# Proteins captured with full-length STXBP5 versus GFP alone in human endothelial cells

Human endothelial cells expressed either mEGFP-tagged wild-type syntaxin-binding protein 5 (STXBP5, tomosyn) or mEGFP alone, and the tagged proteins were captured on GFP-nanobody beads. STXBP5 binds syntaxins through a C-terminal VAMP-like domain and is linked genetically to plasma levels of von Willebrand factor, which endothelial cells store in Weibel-Palade bodies.

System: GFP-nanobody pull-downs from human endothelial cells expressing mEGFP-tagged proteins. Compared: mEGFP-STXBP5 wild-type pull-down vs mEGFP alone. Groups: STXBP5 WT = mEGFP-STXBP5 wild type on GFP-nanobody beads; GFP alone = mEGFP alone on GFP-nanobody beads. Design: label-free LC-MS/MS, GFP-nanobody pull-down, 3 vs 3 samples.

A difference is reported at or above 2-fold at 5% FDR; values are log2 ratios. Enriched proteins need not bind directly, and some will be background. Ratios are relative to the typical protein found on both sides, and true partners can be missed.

Of 2347 proteins tested, 2 were enriched.

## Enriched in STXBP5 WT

| Gene | Protein id | Log2 ratio | Replicates agreeing |
| --- | --- | --- | --- |
| STXBP5 | Q5T5C0 | +13.4 | 3/3 |
| STX12 | Q86Y82 | +4.4 | 3/3 |

Apart from the bait, syntaxin-12 is enriched with full-length STXBP5. This endosomal syntaxin is a plausible partner for the VAMP-like domain.